# PTBP3, Polypyrimidine tract-binding protein 3 in Homo sapiens (entries 1 to 250 of 750)

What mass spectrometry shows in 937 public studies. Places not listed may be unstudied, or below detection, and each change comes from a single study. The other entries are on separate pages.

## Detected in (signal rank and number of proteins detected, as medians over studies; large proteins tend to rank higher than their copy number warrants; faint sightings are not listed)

circulating osteoprogenitor cells; rank 120 of 2900 (1 study)
SCC-25 cells; rank 160 of 3300 (1 study)
SEM cells; rank 280 of 8100 (1 study)
iPSC-derived neural stem cells (Homo sapiens with Zika virus); rank 150 of 1500 (1 study)
BE(2)-C cells; rank 380 of 7400 (1 study)
HSC-6 cells; rank 290 of 3200 (1 study)
head and neck squamous cell carcinoma tumor; rank 570 of 9200 (1 study)
urothelial cells (Homo sapiens with BK polyomavirus); rank 570 of 7500 (1 study)
urothelial cells; rank 580 of 7500 (1 study)
BxPC-3 cells; rank 400 of 3300 (3 studies, 400 to 1400)
H460 cells; rank 570 of 6500 (1 study)
CD8+ T cell clones; rank 430 of 2800 (1 study)
organotypic epidermis; rank 720 of 6700 (1 study)
THP-1 macrophages (Homo sapiens with Vaccinia virus); rank 780 of 7200 (1 study)
KYSE-270 cells; rank 850 of 8300 (1 study)
chronic lymphocytic leukemia cells; rank 580 of 3800 (3 studies, 560 to 980)
renal proximal tubular epithelial cells; rank 840 of 7500 (1 study)
renal proximal tubular epithelial cells (Homo sapiens with BK polyomavirus); rank 840 of 7500 (1 study)
trophectoderm-like cells; rank 930 of 8600 (1 study)
LS1034 cells; rank 910 of 7900 (1 study)
leukemic stem/progenitor cells; rank 920 of 7800 (1 study)
cholangiocytes; rank 900 of 7500 (1 study)
pancreatic β-like cell spheroids; rank 510 of 2400 (1 study)
LS180 cells; rank 1100 of 11000 (1 study)
memory T cells; rank 820 of 5500 (1 study)
PEO1 cells; rank 880 of 6300 (1 study)
skin organoid epidermis; rank 960 of 7100 (1 study)
OV231 cells; rank 980 of 7200 (1 study)
D283 Med cells; rank 1100 of 9600 (1 study)
PNT1A cells; rank 860 of 5300 (1 study)
mobilized peripheral blood CD34+ cells; rank 1100 of 8300 (1 study)
ACH-3P cells; rank 640 of 2600 (1 study)
SCaBER cells; rank 950 of 5400 (1 study)
hESC-derived organoids; rank 1200 of 7200 (1 study)
KM12 cells; rank 1100 of 6700 (1 study)
honeycomb cyst airway; rank 830 of 3500 (1 study)
MFM223 and MDA-MB-231 cells; rank 1200 of 6900 (1 study)
MEG-01 cells; rank 1200 of 7300 (2 studies, 630 to 1800)
MV4-11 cells; rank 1200 of 6700 (5 studies, 660 to 1500)
small airway; rank 740 of 2600 (1 study)
CD34+ hematopoietic stem/progenitor cells; rank 1200 of 7000 (1 study)
C-33 A cells; rank 540 of 1400 (1 study)
naive T cells; rank 1100 of 5400 (1 study)
fibroblasts (Homo sapiens with human cytomegalovirus); rank 1200 of 6600 (1 study)
SKOV3-IP1 cells; rank 1200 of 6300 (1 study)
MCF7-TR cells; rank 530 of 1300 (1 study)
PSN1 cells; rank 1400 of 8900 (1 study)
HPAC cells; rank 990 of 4300 (2 studies, 960 to 1000)
HFFF-TERT fibroblasts (Homo sapiens with human cytomegalovirus); rank 1200 of 5800 (1 study)
SW1463 cells; rank 1400 of 8600 (1 study)
MAST109 cells; rank 1400 of 8700 (1 study)
monocyte-derived mature dendritic cells; rank 960 of 3900 (1 study)
HFFF-TERT fibroblasts (Homo sapiens with Human betaherpesvirus 5); rank 1300 of 7000 (2 studies, 1100 to 1500)
Mast97 cells; rank 1500 of 8700 (1 study)
CD4+ CAR-T cells; rank 1100 of 5100 (1 study)
mature monocyte-derived dendritic cells; rank 970 of 3800 (1 study)
iPSC-derived neural stem cells; rank 610 of 1500 (1 study)
SU.86.86 cells; rank 1400 of 7900 (1 study)
hCMEC/D3 cells; rank 1200 of 5500 (2 studies, 850 to 1500)
HK-2 cells; rank 1100 of 4600 (2 studies, 880 to 1300)
EBC-1 cells; rank 1100 of 5000 (2 studies, 690 to 1600)
OVCAR-3 cells; rank 1400 of 7300 (3 studies, 570 to 1800)
RH36 cells; rank 1100 of 4300 (1 study)
UT-7 cells; rank 1300 of 5900 (1 study)
AML blasts; rank 1300 of 5800 (2 studies, 980 to 1500)
peripheral blood AML blasts; rank 1200 of 5500 (1 study)
HFFF-TERT fibroblasts (Homo sapiens with Vaccinia virus); rank 1400 of 6900 (2 studies, 1200 to 1600)
KCNR cells; rank 1600 of 8700 (1 study)
Panc 10.05 cells; rank 1200 of 5500 (1 study)
NCI-H292 cells; rank 1300 of 6000 (1 study)
bronchial epithelial cells (Homo sapiens with Severe acute respiratory syndrome-related coronavirus); rank 1200 of 5400 (1 study)
THP-1 cells (Homo sapiens with Semliki Forest virus); rank 1200 of 4900 (1 study)
pancreatic ductal adenocarcinoma xenograft (Homo sapiens with Mus musculus); rank 910 of 2800 (1 study)
CD4+ T cells; rank 1200 of 5200 (4 studies, 540 to 1300)
colorectal tumor; rank 1200 of 5100 (4 studies, 580 to 1600)
pluripotent stem cells; rank 1300 of 5600 (1 study)
bronchial epithelial cells (Homo sapiens with Severe acute respiratory syndrome coronavirus 2); rank 1300 of 5400 (1 study)
peripheral blood leukemia cells; rank 1300 of 5600 (3 studies, 1100 to 1400)
A549 cells (Homo sapiens with Influenza B virus); rank 1300 of 5300 (1 study)
K562 cells; rank 1400 of 5900 (22 studies, middle half 1000 to 2100)
pelvis bone marrow; rank 1300 of 5500 (1 study)
HFFF-TERT fibroblasts; rank 1500 of 6900 (2 studies, 1300 to 1600)
MUTZ-3 cells; rank 1100 of 4200 (1 study)
HaCaT cells (Homo sapiens with Human alphaherpesvirus 1); rank 1300 of 5800 (1 study)
granulosa cells; rank 1100 of 4000 (4 studies, 760 to 1200)
NCI-H660 cells; rank 1700 of 9500 (1 study)
OV81.2 cells; rank 1500 of 7200 (1 study)
T-ALL cells; rank 1500 of 7500 (1 study)
lymphoma cell lines; rank 1700 of 9100 (1 study)
limbal epithelial stem cells; rank 1200 of 4100 (1 study)
EOL-1 cells; rank 1400 of 5900 (1 study)
peripheral blood leukocytes; rank 1200 of 4100 (1 study)
iPSC-derived neural stem cells (Homo sapiens with Dengue virus); rank 700 of 1500 (1 study)
Hep3B2.1-7 cells; rank 1500 of 6600 (1 study)
monocytes (Homo sapiens with Zika virus); rank 980 of 2800 (1 study)
CD8+ CAR-T cells; rank 1500 of 6400 (1 study)
pancreatic tumor; rank 1600 of 7600 (3 studies, 1500 to 3300)
AGS cells; rank 1300 of 5300 (3 studies, 1000 to 1400)
HSB-2 cells; rank 1100 of 3300 (1 study)
colon organoids; rank 1100 of 3300 (3 studies, 1000 to 1800)
HaCaT cells; rank 1200 of 3900 (7 studies, 780 to 1900)
vertebra bone marrow; rank 1400 of 5400 (1 study)
monocyte-derived mature dendritic cells (Homo sapiens with Human alphaherpesvirus 2); rank 1200 of 3900 (1 study)
786-O cells; rank 830 of 1900 (2 studies, 740 to 920)
SW620 cells; rank 1500 of 6500 (5 studies, 1200 to 1900)
induced hepatocytes; rank 1500 of 5900 (1 study)
monocyte-derived mature dendritic cells (Homo sapiens with Human alphaherpesvirus 1); rank 1200 of 3900 (1 study)
A431 cells; rank 1700 of 7900 (3 studies, 1400 to 1700)
epithelium overlying fibroblastic foci; rank 960 of 2500 (1 study)
Panc-1 cells; rank 1600 of 6600 (5 studies, 620 to 2300)
Ramos cells; rank 1400 of 5500 (4 studies, 1200 to 2600)
MO3.13 cells; rank 860 of 2000 (3 studies, 810 to 1700)
C-28/I2 cells; rank 1200 of 3800 (1 study)
H226 cells; rank 1100 of 3100 (1 study)
colorectal cancer organoids; rank 1500 of 6200 (3 studies, 990 to 4000)
mature monocyte-derived dendritic cells (Homo sapiens with human herpesvirus 1); rank 1200 of 3800 (1 study)
H441 cells; rank 1700 of 7600 (3 studies, 1200 to 1900)
HMy2.C1R cells; rank 1700 of 7700 (1 study)
2102Ep cells; rank 1100 of 3200 (1 study)
pheochromocytoma cells; rank 1200 of 3600 (1 study)
embryo; rank 680 of 1200 (1 study)
A431/CCKBR cells; rank 1200 of 3500 (1 study)
regulatory T cells; rank 1100 of 3100 (1 study)
liver metastasis; rank 1700 of 7000 (1 study)
spleen; rank 1100 of 3200 (1 study)
SK-MEL-239 cells; rank 1400 of 4700 (1 study)
enteroids; rank 1600 of 6300 (1 study)
LS174T cells; rank 1400 of 4700 (2 studies, 1200 to 1600)
amniotic fluid cells; rank 1000 of 2700 (1 study)
KM12SM cells; rank 1600 of 6700 (1 study)
CD3+ T cells; rank 1100 of 3100 (1 study)
colorectal adenoma; rank 1500 of 5200 (2 studies, 1100 to 1800)
microglia; rank 1700 of 7200 (1 study)
JeKo-1 cells; rank 1500 of 5500 (1 study)
fibroblasts (Homo sapiens with Murine respirovirus); rank 1700 of 7300 (1 study)
HEL cells; rank 1500 of 5500 (1 study)
monocyte-derived macrophages; rank 1600 of 5700 (6 studies, 300 to 2200)
mature monocyte-derived dendritic cells (Homo sapiens with human herpesvirus 2); rank 1300 of 3800 (1 study)
EGI-1 cells; rank 1600 of 5800 (1 study)
MNT-1 cells; rank 1600 of 5800 (2 studies, 1500 to 1600)
HPB-ALL cells; rank 1200 of 3200 (1 study)
Capan-2 cells; rank 1300 of 3700 (2 studies, 1200 to 1300)
A549-ACE2 cells (Homo sapiens with Severe acute respiratory syndrome-related coronavirus); rank 1600 of 5700 (1 study)
intestinal organoid monolayers (Homo sapiens with microbial community); rank 1700 of 6300 (1 study)
NT2 cells; rank 1700 of 6100 (2 studies, 1300 to 2000)
NCI-H1975 cells; rank 1600 of 5500 (2 studies, 1200 to 2000)
SNU-423 cells; rank 1700 of 6600 (1 study)
endometrial organoids; rank 700 of 1100 (1 study)
maternal-fetal contact region; rank 740 of 1200 (1 study)
RS4;11 cells; rank 1600 of 5800 (1 study)
T cells; rank 1400 of 4000 (5 studies, 1200 to 2500)
conventional CD4+ T cells; rank 1200 of 3000 (1 study)
OE19 cells; rank 1200 of 3200 (1 study)
blood neutrophils; rank 1400 of 4000 (7 studies, 1100 to 1700)
OECM-1 cells; rank 1800 of 6700 (1 study)
keratinocytes; rank 1400 of 4100 (6 studies, 750 to 1700)
ML-2 cells; rank 1700 of 5800 (1 study)
OCI-AML5 cells; rank 1700 of 5900 (1 study)
intestinal epithelial cell monolayers; rank 1600 of 5500 (1 study)
BJ fibroblasts; rank 1100 of 2500 (1 study)
peripheral blood mononuclear cells; rank 1700 of 5500 (4 studies, 440 to 2500)
Merkel cell carcinoma xenograft tumor (Homo sapiens with Mus musculus); rank 2300 of 11000 (1 study)
THP-1 macrophages; rank 1600 of 5200 (6 studies, 710 to 2500)
N/TERT keratinocytes; rank 1600 of 4700 (1 study)
HD-MB03 cells; rank 1500 of 4300 (2 studies, 680 to 2300)
DU145 cells; rank 1800 of 6200 (2 studies, 1400 to 2200)
induced pluripotent stem cells; rank 2000 of 7500 (16 studies, middle half 1800 to 2500)
skin tumor; rank 1800 of 6500 (1 study)
CD4+CCR6+ T cells; rank 1600 of 5000 (1 study)
MOLM-13 cells; rank 1600 of 4800 (4 studies, 1400 to 2300)
lymphoblastoid cells; rank 1400 of 3600 (2 studies, 1200 to 1600)
MOLT-16 cells; rank 1300 of 3400 (1 study)
22Rv1 cells; rank 1600 of 5000 (6 studies, 1200 to 3100)
QBI-293 cells; rank 1900 of 7000 (1 study)
prostate cancer cells; rank 2100 of 8400 (2 studies, 1300 to 3000)
A549 cells (Homo sapiens with Severe acute respiratory syndrome coronavirus 2); rank 1500 of 4100 (4 studies, 740 to 2100)
HT-29 cells; rank 2000 of 7100 (6 studies, 1200 to 3200)
A549 cells; rank 1900 of 6300 (27 studies, middle half 1400 to 2900)
gingival crevicular fluid (Homo sapiens with microbial community); rank 1200 of 2500 (1 study)
SCC61 cells; rank 1400 of 3300 (1 study)
HPAF-II cells; rank 1200 of 2700 (3 studies, 690 to 1500)
EA.hy926 cells; rank 2100 of 7900 (2 studies, 630 to 3600)
LOUCY cells; rank 1400 of 3600 (1 study)
acute myeloid leukemia cells; rank 1600 of 4300 (1 study)
LPS141 cells; rank 2200 of 8200 (1 study)
T47D cells; rank 1700 of 5200 (6 studies, 610 to 3900)
NCI-H1650 cells; rank 1400 of 3300 (1 study)
BPH1 cells; rank 950 of 1600 (1 study)
KM12C cells; rank 2000 of 6800 (1 study)
ChiPS4 cells; rank 1500 of 3900 (1 study)
fibroblasts (Homo sapiens with Human betaherpesvirus 5); rank 2000 of 6900 (1 study)
Huh7 cells; rank 2100 of 7400 (9 studies, middle half 1800 to 2600)
HL-60 cells; rank 1800 of 5300 (5 studies, 1100 to 4000)
embryonic stem cells; rank 2000 of 7100 (6 studies, 1500 to 5300)
THP-1 cells; rank 1700 of 4800 (17 studies, middle half 1500 to 2200)
fibroblastic foci; rank 1300 of 2700 (1 study)
patient-derived tumoroids; rank 2000 of 6600 (1 study)
gingiva; rank 920 of 1400 (1 study)
neural progenitor cells; rank 2100 of 7500 (2 studies, 590 to 3600)
Kasumi-1 cells; rank 1900 of 5900 (1 study)
podocytes; rank 1300 of 2900 (1 study)
ovarian tumor; rank 2100 of 7300 (3 studies, 2000 to 3700)
pelvis; rank 1800 of 5400 (1 study)
glioma stem cells; rank 2100 of 7000 (3 studies, 1900 to 6900)
DLD-1 cells; rank 1500 of 3800 (9 studies, middle half 1300 to 1700)
MCF10A cells; rank 1900 of 6300 (7 studies, 930 to 3400)
alveoli; rank 920 of 1400 (1 study)
RD cells; rank 2200 of 7700 (2 studies, 1900 to 2400)
KG-1 cells; rank 1900 of 6000 (1 study)
urinary bladder; rank 1400 of 3100 (2 studies, 850 to 1900)
KARPAS-45 cells; rank 1400 of 3400 (1 study)
intermediate monocytes; rank 1600 of 4100 (1 study)
Caki-1 cells; rank 1300 of 2800 (2 studies, 860 to 1800)
fibroblasts; rank 2100 of 7000 (4 studies, 1500 to 3700)
rectal cancer; rank 1600 of 4000 (1 study)
iPSC-derived cardiac cells; rank 2100 of 6800 (1 study)
neutrophils; rank 1400 of 3200 (3 studies, 1300 to 1700)
BT-549 cells; rank 1900 of 5900 (4 studies, 1000 to 4600)
A549 cells (Homo sapiens with Human adenovirus C serotype 5); rank 1900 of 5600 (1 study)
MCF-7 cells; rank 1700 of 4600 (30 studies, middle half 1200 to 2600)
Huh7 cells (Homo sapiens with Severe acute respiratory syndrome coronavirus 2); rank 1900 of 5900 (2 studies, 1500 to 2400)
MelJuSo cells; rank 2100 of 6700 (1 study)
thymus; rank 1400 of 3100 (1 study)
RKO cells; rank 1800 of 5200 (9 studies, middle half 1500 to 2100)
CCRF-CEM cells; rank 1500 of 3600 (1 study)
pancreas; rank 1900 of 5400 (4 studies, 1400 to 3300)
epidermis of skin equivalent; rank 1600 of 3700 (1 study)
H1299 cells; rank 2200 of 7500 (2 studies, 1500 to 3000)
Caki-2 cells; rank 1500 of 3300 (1 study)
THP-1 cells (Homo sapiens with Mycobacterium marinum); rank 1400 of 3100 (1 study)
GP2d cells; rank 2000 of 6200 (1 study)
RPTEC/TERT1 cells; rank 1500 of 3300 (2 studies)
ACHN cells; rank 1500 of 3400 (1 study)
GAMG cells; rank 2200 of 7000 (2 studies, 1500 to 2800)
esophageal epithelium; rank 1300 of 2500 (1 study)
induced neurons; rank 2300 of 7600 (3 studies, 970 to 4100)
skull bone marrow; rank 1700 of 4300 (1 study)
bone marrow leukemic blasts; rank 1200 of 2200 (1 study)
kidney; rank 1700 of 4200 (4 studies, 1300 to 2200)
SW48 cells; rank 1500 of 3400 (1 study)
HBEC3-KT cells; rank 1800 of 4600 (1 study)
PL45 cells; rank 1300 of 2500 (1 study)
AML cells; rank 2000 of 5800 (4 studies, 1500 to 2500)
bronchial epithelial cells; rank 1800 of 4600 (2 studies, 1300 to 2300)
OVCAR-8 cells; rank 2100 of 6000 (3 studies, 1100 to 2800)
AC16 cells (Homo sapiens with Severe acute respiratory syndrome coronavirus 2); rank 1800 of 4400 (1 study)
SiHa cells; rank 1000 of 1400 (1 study)
metastatic tumor; rank 1200 of 2100 (1 study)
iPSC-derived macrophages; rank 1900 of 5300 (3 studies, 1400 to 2600)
A1847 cells; rank 1800 of 4400 (1 study)